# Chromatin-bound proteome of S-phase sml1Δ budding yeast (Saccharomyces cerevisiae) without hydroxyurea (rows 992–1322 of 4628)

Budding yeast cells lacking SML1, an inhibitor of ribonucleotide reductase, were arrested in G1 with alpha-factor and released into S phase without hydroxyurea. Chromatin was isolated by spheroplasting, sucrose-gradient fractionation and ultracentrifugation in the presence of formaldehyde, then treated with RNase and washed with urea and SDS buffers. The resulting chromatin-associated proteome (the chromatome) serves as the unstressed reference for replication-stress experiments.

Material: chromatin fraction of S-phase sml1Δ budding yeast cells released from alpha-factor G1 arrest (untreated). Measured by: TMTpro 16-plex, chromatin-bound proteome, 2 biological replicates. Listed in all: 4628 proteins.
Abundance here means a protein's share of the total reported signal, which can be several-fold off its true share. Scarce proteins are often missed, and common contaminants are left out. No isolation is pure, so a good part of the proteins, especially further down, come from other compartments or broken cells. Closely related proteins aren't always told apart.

  HCM1: 0.027%, annotated in: cytoplasm and nucleus
  RPN7: 0.027%, annotated in: nucleus
  OXP1: 0.027%, annotated in: cytoplasm
  KAR1: 0.027%, annotated in: cytoplasm and cytoskeleton
  TFB2: 0.027%, annotated in: nucleus
  YCF1: 0.027%, annotated in: vacuole
  RAD4: 0.027%, annotated in: cytoplasm and nucleus
  RNT1: 0.027%
  RPL33A: 0.027%, annotated in: cytoplasm
  RRN9: 0.027%, annotated in: nucleus and nucleolus
  TPS2: 0.027%, annotated in: cytoplasm
  EFR3: 0.027%
  HOM2: 0.027%, annotated in: cytoplasm and cytosol
  BUL1: 0.027%, annotated in: cytoplasm
  MAP1: 0.027%, annotated in: cytoplasm
  BDF2: 0.027%, annotated in: cytoplasm and nucleus
  TDH1: 0.027%, annotated in: cytoplasm
  VPS41: 0.027%, annotated in: vacuole
  EFG1: 0.027%, annotated in: nucleus and nucleolus
  YGR266W: 0.027%
  CHO2: 0.027%, annotated in: endoplasmic reticulum
  IST1: 0.027%, annotated in: cytoplasm and endosome
  LYS1: 0.027%, annotated in: peroxisome
  PUS9: 0.027%, annotated in: mitochondrion
  AFT1: 0.027%, annotated in: nucleus
  RFA2: 0.027%, annotated in: nucleus
  UBP15: 0.027%, annotated in: cytoplasm and cytosol
  MAD3: 0.027%, annotated in: nucleus
  CSF1: 0.027%, annotated in: cell membrane and endoplasmic reticulum
  APL4: 0.027%, annotated in: cytoplasm and Golgi
  RNH70: 0.027%, annotated in: nucleus
  HRR25: 0.027%, annotated in: cytoplasm and nucleus
  PSK1: 0.027%, annotated in: cytoplasm
  SEC14: 0.027%, annotated in: Golgi and cytoplasm
  MED1: 0.027%, annotated in: nucleus
  TBF1: 0.027%, annotated in: nucleus and chromosome
  RFC5: 0.027%, annotated in: nucleus
  UTP25: 0.026%, annotated in: nucleus and nucleolus
  PHO23: 0.026%, annotated in: nucleus
  YSP2: 0.026%, annotated in: mitochondrion and endoplasmic reticulum
  VPS30: 0.026%, annotated in: endosome membrane and vacuole
  ADE57: 0.026%, annotated in: cytoplasm
  COG2: 0.026%, annotated in: Golgi
  HXT2: 0.026%, annotated in: membrane
  BUD21: 0.026%, annotated in: nucleus and nucleolus
  NOP15: 0.026%, annotated in: cytoplasm and nucleus
  IRC5: 0.026%, annotated in: nucleus
  HPC2: 0.026%, annotated in: nucleus and chromosome
  TIP20: 0.026%, annotated in: endoplasmic reticulum
  CTF18: 0.026%, annotated in: nucleus
  YMR027W: 0.026%
  PIM1: 0.026%, annotated in: mitochondrion
  ABP140: 0.026%, annotated in: cytoplasm and cytoskeleton
  RAD52: 0.026%, annotated in: nucleus
  APL2: 0.026%, annotated in: cell membrane and membrane
  TRM732: 0.026%, annotated in: cytoplasm
  CTF4: 0.026%, annotated in: nucleus
  MSH1: 0.026%, annotated in: mitochondrion
  MIC60: 0.026%, annotated in: mitochondrion
  HSL1: 0.026%, annotated in: bud neck
  HCH1: 0.026%, annotated in: cytoplasm and nucleus
  ARO80: 0.026%, annotated in: nucleus
  DUN1: 0.026%, annotated in: nucleus
  RQC2: 0.026%, annotated in: cytoplasm
  FRD1: 0.026%, annotated in: cytoplasm
  RIX1: 0.026%, annotated in: nucleus
  TRM12: 0.026%, annotated in: cytoplasm
  KRE28: 0.026%, annotated in: nucleus and chromosome
  ERG1: 0.026%, annotated in: microsome membrane and endoplasmic reticulum
  CTI6: 0.026%, annotated in: nucleus
  NUP49: 0.026%, annotated in: nucleus and nuclear pore complex
  YTA12: 0.026%, annotated in: mitochondrion
  PEX19: 0.026%, annotated in: cytoplasm and peroxisome
  POR1: 0.026%, annotated in: mitochondrion
  SKO1: 0.026%, annotated in: nucleus
  AIM9: 0.026%, annotated in: mitochondrion
  INP52: 0.026%, annotated in: cytoplasm and cytoskeleton
  PSY4: 0.026%, annotated in: nucleus
  SRP1: 0.026%, annotated in: cytoplasm and perinuclear region
  ARP2: 0.026%, annotated in: cytoplasm and cytoskeleton
  RTT102: 0.026%, annotated in: nucleus
  TFG2: 0.026%, annotated in: nucleus
  YAP3: 0.026%, annotated in: cytoplasm and nucleus
  RPL42A: 0.026%, annotated in: cytoplasm
  SEC10: 0.025%
  STI1: 0.025%, annotated in: cytoplasm
  VPS5: 0.025%, annotated in: cytoplasm and Golgi
  RKM1: 0.025%, annotated in: cytoplasm and nucleus
  GSP1: 0.025%, annotated in: nucleus
  DID2: 0.025%, annotated in: endosome membrane and endomembrane system
  RKR1: 0.025%, annotated in: nucleus and cytoplasm
  DYN1: 0.025%, annotated in: cytoplasm and cytoskeleton
  RBG1: 0.025%, annotated in: cytoplasm
  RPN8: 0.025%
  YIL108W: 0.025%, annotated in: cytoplasm
  SEC28: 0.025%, annotated in: cytoplasm and Golgi
  CDC16: 0.025%, annotated in: nucleus
  RSM23: 0.025%, annotated in: mitochondrion
  RPN6: 0.025%
  RPM2: 0.025%, annotated in: mitochondrion
  SEC24: 0.025%, annotated in: cytoplasm and cytoplasmic vesicle
  MRH1: 0.025%, annotated in: cell membrane and mitochondrion
  MET13: 0.025%
  OYE2: 0.025%, annotated in: cytoplasm and nucleus
  PDH1: 0.025%
  CYM1: 0.025%, annotated in: mitochondrion
  MUS81: 0.025%, annotated in: nucleus
  RAD30: 0.025%, annotated in: nucleus
  RPT6: 0.025%, annotated in: cytoplasm and nucleus
  RAX1: 0.025%, annotated in: cell membrane and bud neck
  SGF29: 0.025%, annotated in: nucleus
  PHO84: 0.025%, annotated in: cell membrane and vacuole
  RGD1: 0.025%, annotated in: cytoplasm
  REX4: 0.025%, annotated in: nucleus
  MET3: 0.025%, annotated in: cytoplasm
  YKT6: 0.025%, annotated in: cell membrane
  SMD1: 0.025%, annotated in: nucleus and cytoplasm
  ILV6: 0.025%, annotated in: mitochondrion
  SEC1: 0.025%
  NPL3: 0.025%, annotated in: cytoplasm and nucleus
  SSK2: 0.025%
  ASN2: 0.025%
  HEK2: 0.025%, annotated in: cytoplasm and p-body
  HLJ1: 0.025%
  MDM38: 0.025%, annotated in: mitochondrion
  PKC1: 0.025%
  SLT2: 0.025%
  TMA108: 0.025%, annotated in: cytoplasm
  LSC2: 0.025%, annotated in: mitochondrion
  RGD2: 0.025%
  SNX4: 0.025%, annotated in: cytoplasm and cytosol
  MDM20: 0.025%, annotated in: cytoplasm
  PEP5: 0.025%, annotated in: vacuole
  FPR4: 0.024%, annotated in: nucleus
  ESA1: 0.024%
  VHR1: 0.024%, annotated in: cytoplasm and nucleus
  FOL2: 0.024%
  SUI2: 0.024%, annotated in: cytoplasm and cytosol
  HSL7: 0.024%, annotated in: bud neck
  GDH2: 0.024%
  MCX1: 0.024%, annotated in: mitochondrion
  RRP14: 0.024%, annotated in: nucleus and nucleolus
  REP2: 0.024%, annotated in: nucleus
  LEM3: 0.024%, annotated in: cell membrane
  MAG1: 0.024%, annotated in: nucleus
  LAA1: 0.024%, annotated in: Golgi and cytoplasmic vesicle
  IMD3: 0.024%, annotated in: cytoplasm
  SEA4: 0.024%, annotated in: cytoplasm and vacuole
  RPB3: 0.024%, annotated in: nucleus
  TAF10: 0.024%, annotated in: nucleus
  RRP43: 0.024%, annotated in: cytoplasm and nucleus
  APL1: 0.024%, annotated in: cell membrane and membrane
  PDX1: 0.024%, annotated in: mitochondrion
  TRF5: 0.024%, annotated in: nucleus and nucleolus
  PSP2: 0.024%, annotated in: cytoplasm and p-body
  RXT2: 0.024%, annotated in: nucleus
  MPS2: 0.024%, annotated in: nucleus and cytoplasm
  PHB1: 0.024%, annotated in: mitochondrion
  OGG1: 0.024%, annotated in: nucleus
  CAT8: 0.024%, annotated in: nucleus
  EXO84: 0.024%, annotated in: cytoplasmic vesicle and secretory vesicle
  ULP1: 0.024%
  CDC33: 0.024%, annotated in: cytoplasm and nucleus
  TFG1: 0.024%, annotated in: nucleus
  TMT1: 0.024%, annotated in: cytoplasm
  GSF2: 0.024%, annotated in: endoplasmic reticulum
  NOP6: 0.024%, annotated in: nucleus and nucleolus
  TSA1: 0.024%, annotated in: cytoplasm
  CBK1: 0.024%
  SQS1: 0.024%, annotated in: cytoplasm and nucleus
  GCD6: 0.024%, annotated in: cytoplasm and cytosol
  TFB4: 0.024%, annotated in: nucleus
  ERG20: 0.024%
  RPF2: 0.024%, annotated in: nucleus and nucleolus
  SNF1: 0.024%, annotated in: cytoplasm and nucleus
  NHP2: 0.024%, annotated in: nucleus and nucleolus
  RPH1: 0.024%, annotated in: nucleus
  VMA4: 0.024%, annotated in: vacuole
  YLR413W: 0.024%, annotated in: cell membrane
  RAD61: 0.024%, annotated in: nucleus
  CYR1: 0.024%
  MSN5: 0.024%
  KIP1: 0.024%, annotated in: cytoplasm and cytoskeleton
  CKA1: 0.024%
  CMR1: 0.024%, annotated in: cytoplasm and nucleus
  KTR3: 0.024%, annotated in: membrane
  SLI15: 0.024%, annotated in: nucleus and cytoplasm
  PHR1: 0.024%, annotated in: nucleus and mitochondrion
  CKB2: 0.024%
  SAR1: 0.024%, annotated in: cytoplasmic vesicle and copii-coated vesicle membrane
  HEH2: 0.024%, annotated in: nucleus
  RPT5: 0.024%, annotated in: cytoplasm and nucleus
  SEC7: 0.023%, annotated in: cytoplasm and Golgi
  YOL098C: 0.023%
  RPB8: 0.023%, annotated in: nucleus
  YER156C: 0.023%
  FUS3: 0.023%, annotated in: nucleus and cytoplasm
  ACE2: 0.023%, annotated in: nucleus
  ARC35: 0.023%, annotated in: cytoplasm and cytoskeleton
  YAF9: 0.023%, annotated in: cytoplasm and nucleus
  URA3: 0.023%
  PRO2: 0.023%
  CBR1: 0.023%, annotated in: mitochondrion
  CDC25: 0.023%, annotated in: membrane
  SAC7: 0.023%, annotated in: cytoplasm and cytoskeleton
  HFI1: 0.023%, annotated in: nucleus
  APL6: 0.023%, annotated in: Golgi and cytoplasmic vesicle
  NOP16: 0.023%, annotated in: nucleus and nucleolus
  RRP4: 0.023%, annotated in: cytoplasm and nucleus
  PRP3: 0.023%, annotated in: nucleus
  SLY1: 0.023%, annotated in: cytoplasm and membrane
  LEC1: 0.023%, annotated in: endoplasmic reticulum and lipid droplet
  GDB1: 0.023%, annotated in: mitochondrion and cytoplasm
  MRP7: 0.023%, annotated in: mitochondrion
  CIK1: 0.023%, annotated in: nucleus and cytoplasm
  AHP1: 0.023%, annotated in: cytoplasm
  RPS21A: 0.023%, annotated in: cytoplasm
  OAC1: 0.023%, annotated in: mitochondrion
  HMG1: 0.023%, annotated in: endoplasmic reticulum and nucleus
  UTP30: 0.023%, annotated in: nucleus and nucleolus
  CEF1: 0.023%, annotated in: cytoplasm and nucleus
  SPE3: 0.023%
  AHA1: 0.023%, annotated in: cytoplasm
  ERG9: 0.023%, annotated in: endoplasmic reticulum and microsome
  YCK2: 0.023%, annotated in: cell membrane
  TUF1: 0.023%, annotated in: mitochondrion
  SEC31: 0.023%, annotated in: cytoplasmic vesicle and copii-coated vesicle membrane
  DLD1: 0.023%, annotated in: mitochondrion
  DEP1: 0.023%, annotated in: cytoplasm and nucleus
  GCD14: 0.023%, annotated in: nucleus
  DNA2: 0.023%, annotated in: nucleus and chromosome
  GPD1: 0.023%, annotated in: cytoplasm and peroxisome
  ARO2: 0.023%
  HAT1: 0.023%, annotated in: cytoplasm and nucleus
  TIM50: 0.023%, annotated in: mitochondrion
  DPM1: 0.023%, annotated in: endoplasmic reticulum
  UTP23: 0.023%, annotated in: mitochondrion and nucleus
  GCN2: 0.023%, annotated in: cytoplasm
  SGS1: 0.022%, annotated in: nucleus and nucleolus
  PAA1: 0.022%, annotated in: cytoplasm
  SLM1: 0.022%, annotated in: cell membrane
  SLD2: 0.022%, annotated in: nucleus
  SEY1: 0.022%, annotated in: endoplasmic reticulum
  ADE1: 0.022%
  CMD1: 0.022%, annotated in: cytoplasm and cytoskeleton
  FBP26: 0.022%
  SFI1: 0.022%, annotated in: cytoplasm and cytoskeleton
  SCH9: 0.022%
  PDI1: 0.022%, annotated in: endoplasmic reticulum
  FKH2: 0.022%, annotated in: nucleus and cytoplasm
  RCK2: 0.022%, annotated in: cytoplasm
  CLA4: 0.022%
  STB1: 0.022%, annotated in: cytoplasm and nucleus
  YMR196W: 0.022%
  NUP100: 0.022%, annotated in: nucleus and nuclear pore complex
  PEX11: 0.022%, annotated in: peroxisome
  RVS167: 0.022%, annotated in: cytoplasm and cytoskeleton
  THR4: 0.022%
  CYC2: 0.022%, annotated in: mitochondrion
  VPS34: 0.022%, annotated in: Golgi and endosome membrane
  SIR1: 0.022%, annotated in: nucleus and chromosome
  CBF1: 0.022%, annotated in: nucleus and mitochondrion
  HRB1: 0.022%, annotated in: cytoplasm and nucleus
  MET7: 0.022%, annotated in: mitochondrion and cytoplasm
  SNT1: 0.022%, annotated in: nucleus
  SNZ1: 0.022%
  CIN8: 0.022%, annotated in: cytoplasm and cytoskeleton
  VAM6: 0.022%, annotated in: vacuole
  ARX1: 0.022%, annotated in: cytoplasm and nucleus
  SAS4: 0.022%, annotated in: nucleus
  POP1: 0.022%, annotated in: cytoplasm and nucleus
  OSH6: 0.022%, annotated in: cytoplasm and cell membrane
  LAM1: 0.022%, annotated in: mitochondrion and endoplasmic reticulum
  PRM15: 0.022%, annotated in: cytoplasm and nucleus
  DCP1: 0.022%, annotated in: cytoplasm and p-body
  NKP1: 0.022%, annotated in: nucleus and chromosome
  CEG1: 0.022%, annotated in: nucleus
  HSP26: 0.022%
  SER1: 0.022%
  YKU70: 0.022%, annotated in: nucleus and chromosome
  MET1: 0.022%
  BGL2: 0.022%, annotated in: secreted and cell wall
  SAC1: 0.022%, annotated in: endoplasmic reticulum and Golgi
  PMT2: 0.022%, annotated in: endoplasmic reticulum
  RPL16A: 0.022%, annotated in: cytoplasm
  DOT5: 0.022%, annotated in: nucleus and chromosome
  HGH1: 0.022%
  UBP7: 0.022%, annotated in: cytoplasm
  DST1: 0.022%, annotated in: nucleus
  TOM40: 0.022%, annotated in: mitochondrion
  BUD27: 0.022%, annotated in: cytoplasm
  PHB2: 0.022%, annotated in: mitochondrion
  DCS1: 0.022%, annotated in: cytoplasm and perinuclear region
  OMS1: 0.022%, annotated in: mitochondrion
  RLM1: 0.021%, annotated in: nucleus
  SPC105: 0.021%, annotated in: nucleus and chromosome
  HRK1: 0.021%, annotated in: cytoplasm
  CDC45: 0.021%, annotated in: nucleus
  NUP2: 0.021%, annotated in: nucleus and nuclear pore complex
  GET3: 0.021%, annotated in: cytoplasm and endoplasmic reticulum
  PDR16: 0.021%, annotated in: lipid droplet and microsome membrane
  YDR124W: 0.021%
  IST2: 0.021%, annotated in: cell membrane
  HIS5: 0.021%
  STT3: 0.021%, annotated in: endoplasmic reticulum
  KSS1: 0.021%, annotated in: nucleus and cytoplasm
  SNU13: 0.021%, annotated in: nucleus and nucleolus
  GCD10: 0.021%, annotated in: nucleus
  RPT2: 0.021%, annotated in: cytoplasm and nucleus
  SHQ1: 0.021%, annotated in: nucleus
  NSA2: 0.021%, annotated in: nucleus and nucleolus
  EPS1: 0.021%, annotated in: endoplasmic reticulum
  RRP17: 0.021%, annotated in: nucleus and nucleolus
  KIP3: 0.021%, annotated in: cytoplasm and cytoskeleton
  PSK2: 0.021%, annotated in: cytoplasm
  RPB4: 0.021%, annotated in: nucleus and cytoplasm
  UBA2: 0.021%, annotated in: nucleus
  GGA2: 0.021%, annotated in: Golgi
  TRS130: 0.021%, annotated in: Golgi
  PUP1: 0.021%, annotated in: cytoplasm and nucleus
  MRX1: 0.021%, annotated in: mitochondrion
  YHM2: 0.021%, annotated in: mitochondrion
  RPT3: 0.021%, annotated in: cytoplasm and nucleus
  CUS1: 0.021%, annotated in: nucleus
  YLR149C: 0.021%
  PRP46: 0.021%, annotated in: cytoplasm and nucleus
  RPC37: 0.021%, annotated in: nucleus
  YRB1: 0.021%, annotated in: cytoplasm and nucleus
  SHE3: 0.021%, annotated in: endoplasmic reticulum
  ZPR1: 0.021%, annotated in: cytoplasm and nucleus
  CSR1: 0.021%, annotated in: cytoplasm and microsome